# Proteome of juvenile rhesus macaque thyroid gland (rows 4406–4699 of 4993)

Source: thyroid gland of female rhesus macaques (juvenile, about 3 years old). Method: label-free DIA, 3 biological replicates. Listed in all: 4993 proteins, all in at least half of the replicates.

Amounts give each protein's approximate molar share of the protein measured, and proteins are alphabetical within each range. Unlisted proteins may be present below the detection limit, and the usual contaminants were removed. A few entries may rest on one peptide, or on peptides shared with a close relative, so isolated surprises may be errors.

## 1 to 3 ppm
id	protein name
A0A1D5Q0B6	
A0A1D5Q309	
A0A1D5Q386	
A0A1D5Q3B4	
A0A1D5Q460	
A0A1D5Q478	
A0A1D5Q4C8	
A0A1D5Q5V8	
A0A1D5Q8F7	
A0A1D5Q8Z2	
A0A1D5Q9N7	
A0A1D5Q9Q0	
A0A1D5QC18	
A0A1D5QDG0	
A0A1D5QEJ4	
A0A1D5QFQ1	
A0A1D5QH53	
A0A1D5QJY6	
A0A1D5QKY0	
A0A1D5QM15	
A0A1D5QMT3	
A0A1D5QNH0	
A0A1D5QS72	
A0A1D5QSX5	
A0A1D5QV17	
A0A1D5QWJ3	
A0A1D5QY16	
A0A1D5QYR7	
A0A1D5R0F8	
A0A1D5R1H3	
A0A1D5R244	
A0A1D5R5C9	
A0A1D5R698	
A0A1D5R909	
A0A1D5R995	
A0A1D5RBF7	
A0A1D5RBI2	
A0A1D5RCZ4	
A0A1D5RED0	
A0A1D5RFI3	
A0A1D5RGV1	
A0A1D5RHG6	
ABCF2	ATP binding cassette subfamily F member 2
ABCF3	ATP-binding cassette sub-family F member 3
ACOT7	palmitoyl-CoA hydrolase
AGO2	Protein argonaute-2
AKT1S1	AKT1 substrate 1
ARAP3	Arf-GAP with Rho-GAP domain, ANK repeat and PH domain-containing protein 3
ARHGEF40	Rho guanine nucleotide exchange factor 40
ARID1A	AT-rich interaction domain 1A
ARMCX3	Armadillo repeat-containing X-linked protein 3
ARVCF	ARVCF delta catenin family member
ATXN10	Ataxin-10
ATXN2	Ataxin 2
BAD	BCL2 associated agonist of cell death
C14orf101	Transmembrane protein 260
C1orf69	Putative transferase CAF17, mitochondrial
C1QB	Complement C1q B chain
CADM3	Cell adhesion molecule 3
CAMK1	calcium/calmodulin-dependent protein kinase
CARM1	Histone-arginine methyltransferase CARM1
CARMIL1	Capping protein regulator and myosin 1 linker 1
CBFB	Core-binding factor subunit beta
CC2D1B	Coiled-coil and C2 domain-containing protein 1B
CCDC186	CTCL tumor antigen L14-2
CCDC43	Coiled-coil domain-containing protein 43
CCDC9	Coiled-coil domain containing 9
CCZ1B	Vacuolar fusion protein CCZ1 homolog-like
CDC73	Parafibromin
CELSR2	Cadherin EGF LAG seven-pass G-type receptor 2
CIAO2A	Cytosolic iron-sulfur assembly component 2A
CIAO2B	Cytosolic iron-sulfur assembly component 2B
CLASP2	CLIP-associating protein 1
CLCC1	Chloride channel CLIC-like protein 1
CLPB	Mitochondrial disaggregase
CLPTM1L	Lipid scramblase CLPTM1L
CMPK2	UMP-CMP kinase 2, mitochondrial
CORO2B	Coronin
CPSF2	Cleavage and polyadenylation specificity factor subunit 2
CXXC1	CXXC-type zinc finger protein 1
DBR1	Lariat debranching enzyme
DDHD2	DDHD domain containing 2
DGAT1	Diacylglycerol O-acyltransferase 1
DGKA	Diacylglycerol kinase
DIDO1	Death-inducer obliterator 1
DIP2B	Disco interacting B
DNAJC19	Mitochondrial import inner membrane translocase subunit TIM14
DPAGT1	UDP-N-acetylglucosamine--dolichyl-phosphate N-acetylglucosaminephosphotransferase
DPY30	Protein dpy-30 homolog
DUOX2	NAD(P)H oxidase (H2O2-forming)
DYNLT1	Dynein light chain Tctex-type 1
EGK_02484	E3 ubiquitin-protein ligase
EGK_02841	Ig-like domain-containing protein
EGK_04382	Ankyrin repeat and LEM domain-containing protein 2
EGK_06146	Triokinase/FMN cyclase
EGK_08981	Lethal giant larvae homologue 2 domain-containing protein
EGK_13169	GDP-fucose protein O-fucosyltransferase 2
EGK_14326	Retinoic acid receptor responder protein 2
EGK_14499	Adenylyl cyclase-associated protein
EGK_15287	Alpha-L-fucosidase
EGK_16274	Trafficking protein particle complex subunit 11
EGK_17440	Protein GOLM2
EGK_19960	Pyridine nucleotide-disulfide oxidoreductase domain-containing protein 2
EGK_20005	Armadillo-like helical domain-containing protein
ELMO2	Engulfment and cell motility 2
ERV3-1	HERV-R_7q21.2 provirus ancestral Env polyprotein
EXD2	Exonuclease 3'-5' domain-containing protein 2
EXPH5	Exophilin 5
F6RM24	
F6SM46	
F6XD71	
F6Z628	
F6Z687	
F6Z9D7	
F6ZWZ7	
F7A308	Immunoglobulin V-set domain-containing protein
F7AHN7	
F7ALL1	
F7B5X0	
F7BR59	
F7C2N6	
F7GK25	
F7GRE8	
F7GV90	
F7H2U3	
F7HPK4	
FAF1	Fas associated factor 1
FAM127A	Family with sequence similarity 127, member A
FAT2	Protocadherin Fat 2
FBLIM1	Filamin-binding LIM protein 1
FCN3	Ficolin 3
FLRT3	Leucine-rich repeat transmembrane protein FLRT3
FN3KRP	protein-ribulosamine 3-kinase
FNDC3A	Fibronectin type-III domain-containing protein 3A
FNDC3B	Fibronectin type III domain-containing protein 3B
G7MI49	
G7N0E8	
GALNT1	Polypeptide N-acetylgalactosaminyltransferase
GALNT18	Polypeptide N-acetylgalactosaminyltransferase
GMPR	GMP reductase
GSDMD	Gasdermin D
GTF3C5	General transcription factor 3C polypeptide 5
H9EV60	
H9Z3K0	
H9Z620	
HCCS	Holocytochrome c-type synthase
HEATR1	HEAT repeat-containing protein 1
HECTD1	E3 ubiquitin-protein ligase
HEXIM1	HEXIM P-TEFb complex subunit 1
HIKESHI	Protein Hikeshi
HOOK1	Hook microtubule tethering protein 1
HTT	Huntingtin
ICOSLG	ICOS ligand
IRF2BP1	Interferon regulatory factor 2-binding protein 1
ITM2C	Integral membrane protein 2
ITSN1	Intersectin-1
KDM3B	Lysine-specific demethylase
KIF13A	Kinesin family member 13A
KLHDC4	Kelch domain containing 4
LBP	Lipopolysaccharide-binding protein
LDHD	Probable D-lactate dehydrogenase, mitochondrial
LOC100428304	AIG1-type G domain-containing protein
LOC714190	Ig-like domain-containing protein
LOC717842	Protein misato homolog 1
LOC722431	Peptidase S1 domain-containing protein
LPCAT2	Lysophosphatidylcholine acyltransferase 2
LTBP2	Latent-transforming growth factor beta-binding protein 2
MAIP1	Matrix AAA peptidase interacting protein 1
Mamu-DQB1	MHC class II antigen
MAN2A2	Alpha-mannosidase
MAP3K5	mitogen-activated protein kinase kinase kinase
MBLAC2	Acyl-coenzyme A thioesterase MBLAC2
MCMBP	Mini-chromosome maintenance complex-binding protein
MIDEAS	Mitotic deacetylase associated SANT domain protein
MMAA	Metabolism of cobalamin associated A
MON2	Protein MON2 homolog
MRPL24	Large ribosomal subunit protein uL24m
MRPL4	Large ribosomal subunit protein uL4m
MRPS15	Small ribosomal subunit protein uS15m
MRPS33	Small ribosomal subunit protein mS33
MRPS35	28S ribosomal protein S35, mitochondrial isoform 1
MRPS9	Small ribosomal subunit protein uS9m
MSH2	DNA mismatch repair protein
MTMR12	Myotubularin-related protein 12
MXRA8	Matrix remodeling-associated protein 8
MYO18A	Unconventional myosin-XVIIIa
MYO5A	Unconventional myosin-Va
NADSYN1	Glutamine-dependent NAD(+) synthetase
NDUFAF5	Arginine-hydroxylase NDUFAF5, mitochondrial
NKIRAS2	NF-kappa-B inhibitor-interacting Ras-like protein 2
NQO2	Ribosyldihydronicotinamide dehydrogenase [quinone]
NRBP1	Nuclear receptor-binding protein
NUP37	Nucleoporin Nup37
OGA	Protein O-GlcNAcase
OGFR	Opioid growth factor receptor
OSBPL9	Oxysterol-binding protein
PAAF1	Proteasomal ATPase associated factor 1
PARS2	Probable proline--tRNA ligase, mitochondrial
PAXX	PAXX non-homologous end joining factor
PCDH17	Protocadherin-17
PCK1	Phosphoenolpyruvate carboxykinase, cytosolic [GTP]
PDK3	Protein-serine/threonine kinase
PELP1	Proline, glutamate and leucine rich protein 1
PES1	Pescadillo homolog
PEX11B	Peroxisomal biosis factor 11 beta
PGM2L1	Glucose 1,6-bisphosphate synthase
PHC3	Polyhomeotic homolog 3
PHEX	Phosphate regulating endopeptidase X-linked
PHLDB1	Pleckstrin homology-like domain family B member 1
PHYHD1	Phytanoyl-CoA dioxygenase domain-containing protein 1
PIGK	GPI-anchor transamidase
PIK3R4	Phosphoinositide 3-kinase regulatory subunit 4
PKP4	Plakophilin 4
PLXNA1	Plexin-A1
PNKD	Probable thioesterase PNKD
POLR1B	Tubulin--tyrosine ligase
POLR2G	DNA-directed RNA polymerase subunit
PPP6R1	Protein phosphatase 6 regulatory subunit 1
PPP6R3	Protein phosphatase 6 regulatory subunit 3
PRC1	Vacuolar protein sorting-associated protein 33B
PRKCI	Protein kinase C
PRRC2C	Proline rich coiled-coil 2C
PTGS1	Prostaglandin G/H synthase 1
PUM1	Pumilio homolog 1
RAB11FIP3	RAB11 family interacting protein 3
RABEP1	Rab GTPase-binding effector protein 1
RAD54L2	Helicase ARIP4
RAP2A	Ras-related protein Rap-2
RASAL1	RAS protein activator like 1
RBFOX1	RNA binding protein fox-1 homolog 1
RBM12B	RNA-binding protein 12B
RBM15	RNA-binding protein 15
RBM26	RNA-binding protein 26
RDH5	Biogenesis of lysosome-related organelles complex 1 subunit 1
REEP3	Receptor expression-enhancing protein
REPS2	RALBP1 associated Eps domain containing 2
RNF170	E3 ubiquitin-protein ligase RNF170
RNF214	RING finger protein 214
RNF40	E3 ubiquitin protein ligase
RXRA	Retinoic acid receptor RXR
SAFB2	Scaffold attachment factor B2
SCAF8	SR-related CTD associated factor 8
SCGB3A1	Secretoglobin family 3A member 1
SCYL1	N-terminal kinase-like protein
SERINC1	Serine incorporator 1
SERPINA5	Serpin family A member 5
SETMAR	Histone-lysine N-methyltransferase SETMAR
SGCE	Epsilon-sarcoglycan
SIN3A	Paired amphipathic helix protein Sin3a
SIRT3	Sirtuin 3
SLC5A5	Solute carrier family 5 member 5
SMAD3	Mothers against decapentaplegic homolog
SMCHD1	Structural maintenance of chromosomes flexible hinge domain-containing protein 1
SOWAHC	Sosondowah ankyrin repeat domain family member C
SQSTM1	Sequestosome-1
SRCAP	Snf2 related CREBBP activator protein
SS18	Protein SSXT isoform 1
STRBP	Spermatid perinuclear RNA-binding protein
SULT1C2	Sulfotransferase
SUMF1	Formylglycine-generating enzyme
SUPT6H	Transcription elongation factor SPT6
TBCK	TBC1 domain containing kinase
TCAF2	TRPM8 channel associated factor 2
TCIRG1	V-type proton ATPase subunit a
TEP1	Telomerase protein component 1
TIMM21	Mitochondrial import inner membrane translocase subunit Tim21
TMCC3	Transmembrane and coiled-coil domain family 3
TMTC3	Protein O-mannosyl-transferase TMTC3
TMX3	Protein disulfide-isomerase TMX3
TNFAIP2	Tumor necrosis factor alpha-induced protein 2
TOR4A	Torsin-4A
TP53BP1	TP53-binding protein 1
TRAPPC5	Trafficking protein particle complex subunit 5
TRAPPC8	Trafficking protein particle complex subunit 8
TRAPPC9	Trafficking protein particle complex subunit 9
TRIM56	E3 ubiquitin-protein ligase TRIM56
TRIP12	E3 ubiquitin-protein ligase
TSHR	Thyrotropin receptor
TSPYL5	Testis-specific Y-encoded-like protein 5
TXLNA	Alpha-taxilin
UQCC2	Mitochondrial nucleoid factor 1
USP15	Ubiquitin carboxyl-terminal hydrolase
USP8	Ubiquitin carboxyl-terminal hydrolase 8
VCPKMT	Protein N-lysine methyltransferase METTL21D
VPS16	Vacuolar protein sorting-associated protein 16 homolog
VPS52	Vacuolar protein sorting-associated protein 52 homolog
VWA8	von Willebrand factor A domain-containing protein 8
WDR13	WD repeat-containing protein 13
WDR70	WD repeat-containing protein 70
WDR91	WD repeat-containing protein 91
WNK1	non-specific serine/threonine protein kinase
XPO5	Exportin-5
ZFP91	E3 ubiquitin-protein ligase ZFP91
ZMYND8	Zinc finger MYND-type containing 8